**Mus musculus Nitric oxide-associated protein 1 (Noa1)**

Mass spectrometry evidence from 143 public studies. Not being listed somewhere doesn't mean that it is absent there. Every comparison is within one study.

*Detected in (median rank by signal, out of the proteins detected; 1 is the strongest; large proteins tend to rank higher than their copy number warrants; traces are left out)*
• hepatoma cells; no. 1300 of 8600 (1 study)
• B cells; no. 1400 of 7500 (1 study)
• ML-1 cells; no. 1400 of 7000 (1 study)
• blood progenitor cells; no. 1800 of 8300 (1 study)
• B16-F10 cells; no. 1700 of 7400 (1 study)
• Neuro-2a cells; no. 1800 of 6900 (3 studies, 1400 to 1900)
• induced regulatory T cells; no. 1400 of 3800 (1 study)
• colon epithelium (Mus musculus with Citrobacter rodentium); no. 1900 of 6300 (1 study)
• fetal liver HSPCs; no. 1900 of 3800 (1 study)
• cortical neurons; no. 2600 of 7300 (2 studies)
• Th17 cells; no. 2400 of 6000 (1 study)
• KP-1 cells; no. 1900 of 3600 (1 study)
• lymph node T cells; no. 2600 of 7000 (1 study)
• LM3 cells; no. 2400 of 5800 (1 study)
• LLC cells; no. 2600 of 5500 (1 study)
• NSC-34 cells; no. 2800 of 6300 (1 study)
• IMG microglial cells; no. 3100 of 7700 (2 studies, 2400 to 3900)
• intestinal organoids; no. 2600 of 5300 (2 studies, 2400 to 2800)
• E0771 cells; no. 2800 of 6000 (1 study)
• heart; no. 2600 of 5000 (2 studies, 1500 to 3700)
• immortalized bone marrow-derived macrophages; no. 3000 of 6300 (1 study)
• colon epithelial cells; no. 3200 of 6800 (3 studies, 2700 to 4300)
• fibroblasts; no. 3100 of 6400 (2 studies, 2400 to 3800)
• NIH-3T3 cells; no. 3300 of 6800 (2 studies, 2400 to 4200)
• KPK cells; no. 2500 of 3700 (1 study)
• BMA3.1A7 cells; no. 3200 of 5500 (1 study)
• C2C12 cells; no. 3700 of 7200 (1 study)
• mIMCD-3 cells; no. 3000 of 4700 (1 study)
• GT1-7 cells; no. 2800 of 4200 (1 study)
• hepatocytes; no. 3900 of 7700 (2 studies, 3600 to 4100)
• hematopoietic progenitor cells; no. 3600 of 6600 (1 study)
• embryonic stem cells; no. 3600 of 6400 (11 studies, middle half 3100 to 3800)
• diaphragm; no. 3500 of 6100 (1 study)
• RAW264.7 cells; no. 3500 of 6200 (1 study)
• skeletal muscle; no. 3500 of 6200 (2 studies, 1200 to 5900)
• preCFU-E bone marrow progenitors; no. 3000 of 4400 (1 study)
• Hoxb8 progenitor cells; no. 3100 of 4800 (1 study)
• activated CD4+ T cells; no. 3100 of 4600 (2 studies, 2900 to 3300)
• embryonic fibroblasts; no. 3900 of 7300 (8 studies, middle half 3400 to 4500)
• brain endothelial cells; no. 4000 of 7200 (1 study)
• N9 microglia; no. 3700 of 6300 (1 study)
• CD8+ T cells; no. 3900 of 6800 (9 studies, middle half 3300 to 4300)
• BV-2 cells; no. 3700 of 6200 (3 studies, 3500 to 4700)
• dorsal root ganglion; no. 4500 of 8800 (2 studies, 3900 to 5100)
• activated B cells; no. 4300 of 7800 (2 studies, 4200 to 4300)
• cancer-associated fibroblasts; no. 3700 of 5500 (1 study)
• spermatogonia; no. 4300 of 7300 (1 study)
• small intestine; no. 3600 of 5200 (1 study)
• CD4+ T cells; no. 4200 of 7100 (2 studies, 3900 to 4500)
• muscle stem cells; no. 4200 of 6900 (1 study)
• Hepa 1-6 cells; no. 4000 of 6100 (2 studies, 3000 to 4900)
• intestinal epithelial cells; no. 4400 of 7300 (1 study)
• brown adipose tissue; no. 4000 of 6100 (3 studies, 1000 to 4100)
• kidney; no. 4500 of 7400 (3 studies, 4400 to 4600)
• cytotoxic T cells; no. 4100 of 6300 (2 studies, 3700 to 4600)
• J774A.1 cells; no. 4100 of 5900 (1 study)
• kidney tubules; no. 4100 of 6100 (2 studies, 3800 to 4500)
• pancreatic islets; no. 4900 of 8500 (2 studies, 4200 to 5500)
• spermatocytes; no. 4500 of 7000 (1 study)
• bone marrow inflammatory monocytes; no. 4400 of 6700 (1 study)
• anterior presomitic mesoderm; no. 4700 of 7500 (1 study)
• hippocampal neurons; no. 4900 of 8000 (1 study)
• primary neurons; no. 5300 of 9200 (1 study)
• neuroblastoma tumor; no. 5000 of 8200 (2 studies, 3900 to 6200)
• posterior presomitic mesoderm; no. 4900 of 7800 (1 study)
• somites; no. 4800 of 7500 (1 study)
• podocytes; no. 4800 of 7400 (1 study)
• liver; no. 5000 of 7900 (6 studies, 4100 to 6200)
• Th2 cells; no. 4800 of 7200 (2 studies, 4800 to 4900)
• MIN6 cells; no. 5400 of 8300 (1 study)
• colon; no. 5800 of 9400 (2 studies, 5700 to 5900)
• subcutaneous adipose tissue; no. 5600 of 8700 (1 study)
• hippocampus; no. 5500 of 8400 (1 study)
• pancreas; no. 5400 of 7900 (1 study)
• striatum; no. 5700 of 8800 (1 study)
• visceral adipose tissue; no. 5800 of 8700 (1 study)
• brain; no. 6200 of 9700 (2 studies, 6000 to 6400)
• cerebral cortex; no. 6000 of 8600 (1 study)

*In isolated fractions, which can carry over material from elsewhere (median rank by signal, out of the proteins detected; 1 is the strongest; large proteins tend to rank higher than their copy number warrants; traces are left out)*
• brown adipose tissue, mitochondria; no. 1000 of 4300 (1 study)

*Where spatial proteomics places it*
• mitochondrion; cortical neurons, primary neurons, E14TG2a cells

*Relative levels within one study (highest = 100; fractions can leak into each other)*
• fractions of 4T1 cells: blebbisomes 100, motile vesicles 44, 2800 g pellet 7, large extracellular vesicles 4, down to small extracellular vesicles 2

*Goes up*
• primary B cells from mouse lymph nodes, activated in culture; LPS + IL-4 stimulation vs naive: 7.8-fold (n=3)
• primary B cells from mouse lymph nodes; activated vs naive: 6.2-fold (n=3)
• CD19+ B cells sorted from lymph nodes of adult C57BL/6 mice; LPS and IL-4 (24 h) vs naive: 4.1-fold (n=3)
• B cells purified from lymph nodes of adult C57BL/6 mice; anti-CD40 (40 h) vs naive: 4.1-fold (n=3)
• B cells purified from lymph nodes of adult C57BL/6 mice; anti-CD40 + IL-4 (40 h) vs naive: 6.9-fold (n=3)
• B cells purified from lymph nodes of adult C57BL/6 mice; anti-IgM (40 h) vs naive: 9-fold (n=3)
• B cells purified from lymph nodes of adult C57BL/6 mice; anti-IgM + anti-CD40 (40 h) vs naive: 11-fold (n=3); this study has 2 more such comparisons
• mouse brain endothelial bEnd.3 cells; 5 uM corticosterone (24 h) vs medium control: 1.6-fold (n=5)
• primary CD4+ T cells from mice transduced with an empty vector; CD3/CD28 activation for 24 h vs non-stimulated, empty vector: 1.7-fold (n=4)
• primary CD4+ T cells from mice transduced with an empty vector; CD3/CD28 activation for 48 h vs non-stimulated, empty vector: 1.9-fold (n=4)
• CD8 T cells from spleen of mice; Ant2 knockout vs wild type: quantified only in Ant2 knockout (n=5)
• EpCAM+ colonic epithelial cells sorted from distal colon of C57BL/6 mice; wild-type C. rodentium-attached cells (6 dpi) vs uninfected: 1.5-fold (n=3)
• EpCAM+ colonic epithelial cells sorted from distal colon of C57BL/6 mice; CRM12 C. rodentium-attached cells (6 dpi) vs uninfected: 1.7-fold (n=3)
• mouse embryonic fibroblasts and early iPSC colonies during reprogramming with Yamanaka factors; day 3 vs day 0 of reprogramming, wild-type: 2.6-fold (n=3)
• mouse embryonic fibroblasts and early iPSC colonies during reprogramming with Yamanaka factors; day 3 vs day 0 of reprogramming, CYLD-deficient: 2.2-fold (n=3)
• gastrocnemius muscle of adult male mice; muscle-specific Taz knockout vs wild type, both on high-fat diet with fish oil: 1.5-fold (n=4)
• immortalized mouse macrophages with CRISPR MARCKS knockout; LPS (24 h) vs untreated, in MARCKS knockout cells: 2-fold (n=3)
• intestinal epithelial cells isolated from the colon of mice; wild-type Citrobacter rodentium infection vs uninfected: 1.5-fold (n=2)
• liver of mice; liver-specific Lonp1 knockout vs wild type: 5-fold (n=3)
• lung tissue of mice; bleomycin-induced fibrosis at day 28 vs healthy day 0: 1.6-fold (n=4)
• mouse embryonic fibroblast (MEF) cells; osmotic stress (sucrose 450 mosm/L, 24 h) vs control medium, both Bpgm knockdown: 2.7-fold (n=5)
• allograft tumors of mouse melanoma cells grown in C57BL/6 mice; Ndufs4 knockout vs non-targeting control: 1.7-fold (n=4)
• sorted male germ cells from mouse testis; zygotene vs leptotene spermatocytes: 2.5-fold (n=3)
• subcutaneous white adipose tissue of male C57BL/6J mice; cold (5 °C) vs thermoneutral (30 °C), 3 weeks: 2.9-fold (n=5)

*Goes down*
• splenic follicular B cells from mice, sorted and activated in culture with anti-IgM and IL-4 for 24 h; Myc knockout vs control: 1.7-fold (n=3)
• primary B cells from mouse lymph nodes, activated in culture; rapamycin vs no rapamycin, both with anti-IgM + anti-CD40 + IL-4: 1.8-fold (n=3)
• interscapular brown adipose tissue of mice; high-fat diet vs normal chow diet: 1.8-fold (n=4)
• EpCAM+ colonic epithelial cells sorted from distal colon of C57BL/6 mice; C. rodentium-attached vs non-attached cells, wild-type infection at 6 dpi: 1.6-fold (n=3)
• EpCAM+ colonic epithelial cells sorted from distal colon of C57BL/6 mice; C. rodentium-attached vs non-attached cells, CRM12 infection at 6 dpi: 1.4-fold (n=3)
• in vitro activated cytotoxic T lymphocytes from mouse, maintained in IL-2; Usp30 knockout vs wild type, IL-2 maintained: 2.5-fold (n=4)
• in vitro activated cytotoxic T lymphocytes from mouse, maintained in IL-2; Usp30 knockout vs wild type, both restimulated with anti-CD3 for 4.5 h plus cycloheximide: 17-fold (n=4)
• in vitro activated cytotoxic T lymphocytes from mouse, maintained in IL-2; cycloheximide vs none, during 4.5 h anti-CD3 restimulation, Usp30 knockout: 10-fold (n=4)
• female 1.8 XX mouse embryonic stem cells; XO vs XX wild type: quantified only in XX wild type (n=6)
• ZFP143-FKBP knock-in E14 mouse embryonic stem cells; dTAG-V1 (24 h) vs DMSO: 1.7-fold (n=4)
• neutrophils differentiated from mouse Hoxb8 cells for 4 days vs mouse Hoxb8 cell-derived progenitors, before differentiation; day 4 neutrophils vs day 0 progenitors, control cells: 1.7-fold (n=3)
• mini-gut organoids grown from mouse Lgr5+ intestinal stem cells in Matrigel; differentiated enterocyte-like state (Wnt inhibition with IWP-2) vs crypt-like state (Wnt stimulation with CHIR99021): 1.7-fold (n=3)
• mini-gut organoids grown in Matrigel from mouse Lgr5+ intestinal stem cells; differentiated (Wnt inhibition, IWP-2) vs crypt-like (Wnt stimulation, CHIR99021): 1.7-fold (n=3)
• MutuDC dendritic cell line from mouse; CpG vs mock: 1.6-fold (n=3)
• NIH 3T3 mouse fibroblasts embedded in 3D collagen type I matrices; anoxia vs normoxia, both in stiff collagen matrix: 5-fold (n=3)
• mouse RAW264.7 macrophage cells; heat stress vs control: 1.7-fold (n=3)
• sorted male germ cells from mouse testis; early pachytene vs zygotene spermatocytes: 1.7-fold (n=3)

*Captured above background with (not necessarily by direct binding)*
• streptavidin pull-downs of TurboID-biotinylated proteins from mouse N2a neuroblastoma cells stably expressing TurboID, labelled with 50 µM biotin for 30 min; BIN1 isoform 1-TurboID vs cytosolic TurboID proximity labeling: 2.2-fold (n=3)
• antibody-guided proximity-labeling pull-downs from mouse RAW264.7 macrophage cells; SSBP1 antibody vs PABPC1 antibody: 3.2-fold (n=3)

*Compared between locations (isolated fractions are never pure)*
• extracellular vesicles from mouse 4T1 breast cancer cells; MoVes vs small EVs: 25-fold higher (n=3)
• extracellular vesicles from mouse 4T1 breast cancer cells; MoVes vs large EVs: 8.5-fold higher (n=3)
• Mus musculus; kidney vs brain: 1.3-fold higher (n=2)